Interferon regulatory factor 2 binding protein 1 (IRF2BP1), Sus scrofa

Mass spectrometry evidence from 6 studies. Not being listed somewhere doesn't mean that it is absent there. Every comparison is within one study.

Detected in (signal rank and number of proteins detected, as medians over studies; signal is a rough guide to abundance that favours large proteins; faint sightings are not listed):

  peripheral blood mononuclear cells [#1300 of 2800 (1 study)]
  granulosa cells [#1900 of 4300 (1 study)]
  pancreatic ductal organoids [#3200 of 8300 (1 study)]
  ileum [#2100 of 3300 (1 study)]
  endometrium [#3000 of 5100 (1 study)]
  pancreas [#3800 of 6900 (1 study)]